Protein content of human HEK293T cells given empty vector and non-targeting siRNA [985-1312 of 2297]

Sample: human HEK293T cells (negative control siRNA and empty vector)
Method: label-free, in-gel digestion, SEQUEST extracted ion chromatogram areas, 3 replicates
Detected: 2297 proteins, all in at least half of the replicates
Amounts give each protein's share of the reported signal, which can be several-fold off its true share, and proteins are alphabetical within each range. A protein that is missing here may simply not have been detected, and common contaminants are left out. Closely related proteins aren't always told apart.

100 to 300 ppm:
Symbol	Accession	Protein name
AARS2	Q5JTZ9	Alanine--tRNA ligase, mitochondrial
ABCF1	Q8NE71	ATP-binding cassette sub-family F member 1
ADSL	A0A1B0GTJ7	Adenylosuccinate lyase
AFG3L2	Q9Y4W6	Mitochondrial inner membrane m-AAA protease component AFG3L2
AGPS	O00116	Alkyldihydroxyacetonephosphate synthase, peroxisomal
AIP	O00170	AH receptor-interacting protein
AK1	P00568	Adenylate kinase isoenzyme 1
ANXA7	P20073	Annexin A7
AP3B1	O00203	AP-3 complex subunit beta-1
APEH	P13798	Acylamino-acid-releasing enzyme
ATP6V1B2	P21281	V-type proton ATPase subunit B, brain isoform
ATXN10	Q9UBB4	Ataxin-10
BAG2	O95816	BAG family molecular chaperone regulator 2
BDH2	Q9BUT1	Dehydrogenase/reductase SDR family member 6
BLVRB	P30043	Flavin reductase (NADPH)
BPNT1	O95861	3'(2'),5'-bisphosphate nucleotidase 1
BTF3L4	Q96K17	Transcription factor BTF3 homolog 4
CBX3	Q13185	Chromobox protein homolog 3
CC2D1A	Q6P1N0	Coiled-coil and C2 domain-containing protein 1A
CCDC58	C9JQ41	Coiled-coil domain-containing protein 58
CDC42	P60953	Cell division control protein 42 homolog
CDC73	Q6P1J9	Parafibromin
CDK12	Q9NYV4	Cyclin-dependent kinase 12
CDK2	P24941	Cyclin-dependent kinase 2
COPB2	P35606	Coatomer subunit beta'
COPS2	P61201	COP9 signalosome complex subunit 2
COPS6	E7EM64	COP9 signalosome complex subunit 6
COQ8A	Q8NI60	Atypical kinase COQ8A, mitochondrial
CORO7-PAM16	A0A0A6YYL4	Coronin
COX6B1	P14854	Cytochrome c oxidase subunit 6B1
CSK	P41240	Tyrosine-protein kinase CSK
CTNND1	C9JZR2	Catenin delta-1
DDX19A	Q9NUU7	ATP-dependent RNA helicase DDX19A
DDX23	Q9BUQ8	Probable ATP-dependent RNA helicase DDX23
DDX27	Q96GQ7	Probable ATP-dependent RNA helicase DDX27
DDX42	Q86XP3	ATP-dependent RNA helicase DDX42
DDX51	Q8N8A6	ATP-dependent RNA helicase DDX51
DECR1	Q16698	2,4-dienoyl-CoA reductase [(3E)-enoyl-CoA-producing], mitochondrial
DIAPH1	A0A140T8Z0	Protein diaphanous homolog 1
DNM1L	O00429	Dynamin-1-like protein
DPYSL2	A0A1C7CYX9	Dihydropyrimidinase-related protein 2
ECPAS	Q5VYK3	Proteasome adapter and scaffold protein ECM29
EIF2B1	Q14232	Translation initiation factor eIF2B subunit alpha
EIF4G3	A0A0U1RQK7	Eukaryotic translation initiation factor 4 gamma 3
EPHX1	P07099	Epoxide hydrolase 1
FAM98A	Q8NCA5	Protein FAM98A
FKBP1A	Q5W0X3	Peptidyl-prolyl cis-trans isomerase FKBP1A
GEMIN4	I3L2C7	Gem-associated protein 4
GFM1	C9IZ01	Elongation factor G, mitochondrial
GFPT1	Q06210	Glutamine--fructose-6-phosphate aminotransferase [isomerizing] 1
GLS	O94925	Glutaminase kidney isoform, mitochondrial
GNB2	C9JXA5	Guanine nucleotide-binding protein G(I)/G(S)/G(T) subunit beta-2
GOLGB1	Q14789	Golgin subfamily B member 1
GPS1	C9JFE4	COP9 signalosome complex subunit 1
GSS	P48637	Glutathione synthetase
GTPBP4	Q9BZE4	GTP-binding protein 4
HACD3	Q9P035	Very-long-chain (3R)-3-hydroxyacyl-CoA dehydratase 3
HDDC2	Q7Z4H3	5'-deoxynucleotidase HDDC2
HECTD1	Q9ULT8	E3 ubiquitin-protein ligase HECTD1
HMOX2	P30519	Heme oxygenase 2
HNRNPH3	P31942	Heterogeneous nuclear ribonucleoprotein H3
LIMA1	F8VQE1	LIM domain and actin-binding protein 1
LOC102724023	A0A0B4J2H4	Protein LOC102724023
LSM8	O95777	U6 snRNA-associated Sm-like protein LSm8
LYAR	Q9NX58	Cell growth-regulating nucleolar protein
LYRM7	Q5U5X0	Complex III assembly factor LYRM7
MAGED2	Q5H909	Melanoma-associated antigen D2
MAGOH	P61326	Protein mago nashi homolog
MLEC	Q14165	Malectin
MMS19	Q96T76	MMS19 nucleotide excision repair protein homolog
MPI	F5GX71	Mannose-6-phosphate isomerase
MRPL10	Q7Z7H8	Large ribosomal subunit protein uL10m
MRPL38	Q96DV4	Large ribosomal subunit protein mL38
MRPS23	J3QLR8	28S ribosomal protein S23, mitochondrial
MRPS31	Q92665	Small ribosomal subunit protein mS31
MTDH	Q86UE4	Protein LYRIC
MTHFD2	P13995	Bifunctional methylenetetrahydrofolate dehydrogenase/cyclohydrolase, mitochondrial
NAA50	E7EQ69	N-alpha-acetyltransferase 50
NAMPT	P43490	Nicotinamide phosphoribosyltransferase
NAXE	Q8NCW5	NAD(P)H-hydrate epimerase
NCLN	Q969V3	BOS complex subunit NCLN
NDUFA13	Q9P0J0	NADH dehydrogenase [ubiquinone] 1 alpha subcomplex subunit 13
NDUFAF2	Q8N183	NADH dehydrogenase [ubiquinone] 1 alpha subcomplex assembly factor 2
NDUFV1	G3V0I5	NADH dehydrogenase (Ubiquinone) flavoprotein 1, 51kDa, isoform CRA_c
NEDD8	Q15843	Ubiquitin-like protein NEDD8
NOC2L	Q9Y3T9	Nucleolar complex protein 2 homolog
NPLOC4	Q8TAT6	Nuclear protein localization protein 4 homolog
NUP107	P57740	Nuclear pore complex protein Nup107
NUP214	P35658	Nuclear pore complex protein Nup214
NUP98	P52948	Nuclear pore complex protein Nup98-Nup96
OPA1	O60313	Dynamin-like GTPase OPA1, mitochondrial
OSBP	P22059	Oxysterol-binding protein 1
PDS5B	Q9NTI5	Sister chromatid cohesion protein PDS5 homolog B
PDXP	Q96GD0	Chronophin
PFDN5	Q99471	Prefoldin subunit 5
PFKP	Q01813	ATP-dependent 6-phosphofructokinase, platelet type
POR	P16435	NADPH--cytochrome P450 reductase
PPID	Q08752	Peptidyl-prolyl cis-trans isomerase D
PPM1F	P49593	Protein phosphatase 1F
PREP	P48147	Prolyl endopeptidase
PRIM2	P49643	DNA primase large subunit
PRPF3	O43395	U4/U6 small nuclear ribonucleoprotein Prp3
PSIP1	O75475	PC4 and SFRS1-interacting protein
PSME2	Q9UL46	Proteasome activator complex subunit 2
PSPH	P78330	Phosphoserine phosphatase
RAB21	Q9UL25	Ras-related protein Rab-21
RALA	P11233	Ras-related protein Ral-A
RBMX	P38159	RNA-binding motif protein, X chromosome
RCC2	Q9P258	Protein RCC2
RPA2	P15927	Replication protein A 32 kDa subunit
RPAP3	Q9H6T3	RNA polymerase II-associated protein 3
RPL22L1	C9JYQ9	60S ribosomal protein L22-like 1
RPRD1B	Q9NQG5	Regulation of nuclear pre-mRNA domain-containing protein 1B
SEPTIN9	Q9UHD8	Septin-9
SNX12	A0A087X0R6	Sorting nexin-12
SOD2	A0A0C4DFU2	Superoxide dismutase
SPTLC1	O15269	Serine palmitoyltransferase 1
SRP14	P37108	Signal recognition particle 14 kDa protein
SUPT5H	O00267	Transcription elongation factor SPT5
TLE3	Q04726	Transducin-like enhancer protein 3
TOP1	P11387	DNA topoisomerase 1
TOR1AIP1	J3KN66	Torsin-1A-interacting protein 1
TSFM	P43897	Elongation factor Ts, mitochondrial
UBE2O	Q9C0C9	(E3-independent) E2 ubiquitin-conjugating enzyme
UCHL3	P15374	Ubiquitin carboxyl-terminal hydrolase isozyme L3
UFL1	O94874	E3 UFM1-protein ligase 1
UGP2	A0A087WYS1	UTP--glucose-1-phosphate uridylyltransferase
UNC45A	Q9H3U1	Protein unc-45 homolog A
USP39	B9A018	U4/U6.U5 tri-snRNP-associated protein 2
YLPM1	P49750	YLP motif-containing protein 1
ZC3HAV1	Q7Z2W4	Zinc finger CCCH-type antiviral protein 1

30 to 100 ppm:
Gene name	Accession	Protein
AAAS	Q9NRG9	Aladin
AAMP	C9JG97	Angio-associated migratory cell protein
ABCD3	P28288	ATP-binding cassette sub-family D member 3
ACAA2	A0A0B4J2A4	3-ketoacyl-CoA thiolase, mitochondrial
ACACA	Q13085	Acetyl-CoA carboxylase 1
ADD1	E7EV99	Alpha-adducin
ADISSP	Q9GZN8	Adipose-secreted signaling protein
ADRM1	Q16186	Proteasomal ubiquitin receptor ADRM1
AKAP1	Q92667	A-kinase anchor protein 1, mitochondrial
AKAP12	Q02952	A-kinase anchor protein 12
AKR1A1	P14550	Aldo-keto reductase family 1 member A1
ANKRD17	H0YM23	Ankyrin repeat domain-containing protein 17
AP2A2	O94973	AP-2 complex subunit alpha-2
APOO	H7C1U8	MICOS complex subunit
ARL3	P36405	ADP-ribosylation factor-like protein 3
BCS1L	Q9Y276	Mitochondrial chaperone BCS1
BOP1	Q14137	Ribosome biogenesis protein BOP1
CAPN1	P07384	Calpain-1 catalytic subunit
CAST	E7ES10	Calpastatin
CAT	P04040	Catalase
CCDC51	Q96ER9	Mitochondrial potassium channel
CEP290	O15078	Centrosomal protein of 290 kDa
CHD4	F5GWX5	Chromodomain-helicase-DNA-binding protein 4
CHMP5	Q9NZZ3	Charged multivesicular body protein 5
CLPB	Q9H078	Mitochondrial disaggregase
CNDP2	Q96KP4	Cytosolic non-specific dipeptidase
COLGALT1	Q8NBJ5	Procollagen galactosyltransferase 1
CPD	O75976	Carboxypeptidase D
CRYZ	Q08257	Quinone oxidoreductase
CSNK2A2	P19784	Casein kinase II subunit alpha'
CSTF3	Q12996	Cleavage stimulation factor subunit 3
CTBP1	Q13363	C-terminal-binding protein 1
CTBP2	P56545	C-terminal-binding protein 2
CTR9	Q6PD62	RNA polymerase-associated protein CTR9 homolog
CUL1	A0A0C4DGX4	Cullin-1
CYB5R3	P00387	NADH-cytochrome b5 reductase 3
DCTN2	Q13561	Dynactin subunit 2
DHX36	Q9H2U1	ATP-dependent DNA/RNA helicase DHX36
DKC1	O60832	H/ACA ribonucleoprotein complex subunit DKC1
DNAAF5	Q86Y56	Dynein axonemal assembly factor 5
DNAJA2	O60884	DnaJ homolog subfamily A member 2
DNAJC2	Q99543	DnaJ homolog subfamily C member 2
DOCK7	Q96N67	Dedicator of cytokinesis protein 7
DPP3	Q9NY33	Dipeptidyl peptidase 3
DPYSL5	Q9BPU6	Dihydropyrimidinase-related protein 5
DRG2	A8MZF9	Developmentally-regulated GTP-binding protein 2
DSG2	Q14126	Desmoglein-2
DSP	P15924	Desmoplakin
EBNA1BP2	Q99848	Probable rRNA-processing protein EBP2
ECI1	P42126	Enoyl-CoA delta isomerase 1, mitochondrial
EIF2A	F8WAE5	Eukaryotic translation initiation factor 2A
EIF4E	P06730	Eukaryotic translation initiation factor 4E
ELP1	O95163	Elongator complex protein 1
EMC1	Q8N766	ER membrane protein complex subunit 1
EMC7	Q9NPA0	Endoplasmic reticulum membrane protein complex subunit 7
ENAH	Q8N8S7	Protein enabled homolog
EXOSC4	Q9NPD3	Exosome complex component RRP41
FABP5	Q01469	Fatty acid-binding protein 5
FKBP10	Q96AY3	Peptidyl-prolyl cis-trans isomerase FKBP10
FLII	Q13045	Protein flightless-1 homolog
GGH	Q92820	Gamma-glutamyl hydrolase
GNA11	P29992	Guanine nucleotide-binding protein subunit alpha-11
GNB1	P62873	Guanine nucleotide-binding protein G(I)/G(S)/G(T) subunit beta-1
GORASP2	Q9H8Y8	Golgi reassembly-stacking protein 2
GSTK1	Q9Y2Q3	Glutathione S-transferase kappa 1
GTPBP1	O00178	GTP-binding protein 1
HAX1	O00165	HCLS1-associated protein X-1
HCFC1	P51610	Host cell factor 1
HEXB	P07686	Beta-hexosaminidase subunit beta
HSPA14	Q0VDF9	Heat shock 70 kDa protein 14
IDE	P14735	Insulin-degrading enzyme
IDH3A	P50213	Isocitrate dehydrogenase [NAD] subunit alpha, mitochondrial
ITGB1	P05556	Integrin beta-1
KIF11	P52732	Kinesin-like protein KIF11
KPNA3	O00505	Importin subunit alpha-4
LAMTOR1	Q6IAA8	Ragulator complex protein LAMTOR1
LASP1	C9J9W2	LIM and SH3 domain protein 1
LIG3	P49916	DNA ligase 3
LIN7C	Q9NUP9	Protein lin-7 homolog C
LMAN2	Q12907	Vesicular integral-membrane protein VIP36
LRPAP1	P30533	Alpha-2-macroglobulin receptor-associated protein
LRRFIP1	Q32MZ4	Leucine-rich repeat flightless-interacting protein 1
LYPLA1	A0A087X1K9	Acyl-protein thioesterase 1
M6PR	P20645	Cation-dependent mannose-6-phosphate receptor
MAP2K1	Q02750	Dual specificity mitogen-activated protein kinase kinase 1
MAVS	Q7Z434	Mitochondrial antiviral-signaling protein
MCMBP	Q9BTE3	Mini-chromosome maintenance complex-binding protein
MDN1	Q9NU22	Midasin
MIA3	Q5JRA6	Transport and Golgi organization protein 1 homolog
MOV10	Q9HCE1	Helicase MOV-10
MRPL13	Q9BYD1	Large ribosomal subunit protein uL13m
MRPL23	A8MVT4	39S ribosomal protein L23, mitochondrial
MRPL4	K7ES61	39S ribosomal protein L4, mitochondrial
MRPL48	F5H702	39S ribosomal protein L48, mitochondrial
MRPL50	Q8N5N7	Large ribosomal subunit protein mL50
MSH2	P43246	DNA mismatch repair protein Msh2
MSH6	P52701	DNA mismatch repair protein Msh6
MTA2	O94776	Metastasis-associated protein MTA2
MTPN	P58546	Myotrophin
NAA25	Q14CX7	N-alpha-acetyltransferase 25, NatB auxiliary subunit
NCAPG	Q9BPX3	Condensin complex subunit 3
NDRG1	E5RJY1	Protein NDRG1
NDUFS2	O75306	NADH dehydrogenase [ubiquinone] iron-sulfur protein 2, mitochondrial
NKRF	O15226	NF-kappa-B-repressing factor
NLN	H0YAK4	Neurolysin, mitochondrial
NOC3L	Q8WTT2	Nucleolar complex protein 3 homolog
NOMO2	Q5JPE7	BOS complex subunit NOMO2
NRAS	P01111	GTPase NRas
NRDC	O43847	Nardilysin
NUBP2	Q9Y5Y2	Cytosolic Fe-S cluster assembly factor NUBP2
NUP153	P49790	Nuclear pore complex protein Nup153
NUP160	Q12769	Nuclear pore complex protein Nup160
NUP210	Q8TEM1	Nuclear pore membrane glycoprotein 210
NUP35	Q8NFH5	Nucleoporin NUP35
NUP54	Q7Z3B4	Nucleoporin p54
OTUD6B	Q8N6M0	Deubiquitinase OTUD6B
P3H1	Q32P28	Prolyl 3-hydroxylase 1
PACSIN2	A0A0U1RR22	Protein kinase C and casein kinase substrate in neurons protein 2
PCBD1	P61457	Pterin-4-alpha-carbinolamine dehydratase
PCYOX1	Q9UHG3	Prenylcysteine oxidase 1
PKN2	Q16513	Serine/threonine-protein kinase N2
PLCG1	P19174	1-phosphatidylinositol 4,5-bisphosphate phosphodiesterase gamma-1
PMPCB	O75439	Mitochondrial-processing peptidase subunit beta
PPA2	Q9H2U2	Inorganic pyrophosphatase 2, mitochondrial
PPIH	C9JQD4	Peptidyl-prolyl cis-trans isomerase
PPP4C	P60510	Serine/threonine-protein phosphatase 4 catalytic subunit
PPP6C	O00743	Serine/threonine-protein phosphatase 6 catalytic subunit
PRKAR1A	P10644	cAMP-dependent protein kinase type I-alpha regulatory subunit
PRPF4	O43172	U4/U6 small nuclear ribonucleoprotein Prp4
PSMD10	B1AJY7	26S proteasome non-ATPase regulatory subunit 10
PSMD12	O00232	26S proteasome non-ATPase regulatory subunit 12
PTGES2	Q9H7Z7	Prostaglandin E synthase 2
RAB5A	P20339	Ras-related protein Rab-5A
RBM10	P98175	RNA-binding protein 10
RBM15	A0A087WWP4	Putative RNA-binding protein 15
RBM26	Q5T8P6	RNA-binding protein 26
RBM33	Q96EV2	RNA-binding protein 33
REXO2	H0YG54	Oligoribonuclease, mitochondrial
RFC2	P35250	Replication factor C subunit 2
RFC3	P40938	Replication factor C subunit 3
RFC5	P40937	Replication factor C subunit 5
RIDA	P52758	2-iminobutanoate/2-iminopropanoate deaminase
RPS6KA3	P51812	Ribosomal protein S6 kinase alpha-3
RRP12	Q5JTH9	RRP12-like protein
SCP2	P22307	Sterol carrier protein 2
SCRIB	A0A0G2JNZ2	Protein scribble homolog
SDCBP	O00560	Syntenin-1
SEC23IP	Q9Y6Y8	SEC23-interacting protein
SF3A2	Q15428	Splicing factor 3A subunit 2
SF3B4	Q15427	Splicing factor 3B subunit 4
SH3BGRL	O75368	Adapter SH3BGRL
SH3GL1	Q99961	Endophilin-A2
SIN3A	Q96ST3	Paired amphipathic helix protein Sin3a
SLC25A24	Q6NUK1	Mitochondrial adenyl nucleotide antiporter SLC25A24
SLX9	Q9NSI2	Ribosome biogenesis protein SLX9 homolog
SNRPB2	P08579	U2 small nuclear ribonucleoprotein B''
SNX27	Q96L92	Sorting nexin-27
SSR1	P43307	Translocon-associated protein subunit alpha
SSRP1	Q08945	FACT complex subunit SSRP1
STX7	O15400	Syntaxin-7
SUCLG1	P53597	Succinate--CoA ligase [ADP/GDP-forming] subunit alpha, mitochondrial
SUGP2	Q8IX01	SURP and G-patch domain-containing protein 2
SUPT6H	Q7KZ85	Transcription elongation factor SPT6
TARS2	Q9BW92	Threonine--tRNA ligase, mitochondrial
TFG	Q92734	Protein TFG
THOC2	A0A0C4DG98	THO complex subunit 2
THOC6	Q86W42	THO complex subunit 6
TNPO3	Q9Y5L0	Transportin-3
TOMM22	Q9NS69	Mitochondrial import receptor subunit TOM22 homolog
TRA2A	Q13595	Transformer-2 protein homolog alpha
TRA2B	P62995	Transformer-2 protein homolog beta
TRAPPC3	O43617	Trafficking protein particle complex subunit 3
TRIM33	Q9UPN9	E3 ubiquitin-protein ligase TRIM33
TRMT112	F5GX77	Multifunctional methyltransferase subunit TRM112-like protein
TRMT6	Q9UJA5	tRNA (adenine(58)-N(1))-methyltransferase non-catalytic subunit TRM6
TSG101	F5H442	Tumor susceptibility gene 101 protein
TST	Q16762	Thiosulfate sulfurtransferase
TTC38	Q5R3I4	Tetratricopeptide repeat protein 38
TUBG1	P23258	Tubulin gamma-1 chain
TUBGCP2	Q9BSJ2	Gamma-tubulin complex component 2
TWF2	Q6IBS0	Twinfilin-2
TXLNA	P40222	Alpha-taxilin
TXNL1	K7ER96	Thioredoxin-like protein 1
UBE2D2	P62837	Ubiquitin-conjugating enzyme E2 D2
UBE2L3	P68036	Ubiquitin-conjugating enzyme E2 L3
UBL4A	P11441	Ubiquitin-like protein 4A
UBQLN1	Q9UMX0	Ubiquilin-1
UBTF	E9PKP7	Nucleolar transcription factor 1
UQCRB	P14927	Cytochrome b-c1 complex subunit 7
V9GYP5	V9GYP5	18S rRNA (pseudouridine(1248)-N1)-methyltransferase
WDR12	Q9GZL7	Ribosome biogenesis protein WDR12
WDR18	U3KQC1	WD repeat-containing protein 18
XPOT	O43592	Exportin-T
YARS2	Q9Y2Z4	Tyrosine--tRNA ligase, mitochondrial
YRDC	Q86U90	Threonylcarbamoyl-AMP synthase
ZPR1	H7C0E5	Zinc finger protein ZPR1
ZW10	O43264	Centromere/kinetochore protein zw10 homolog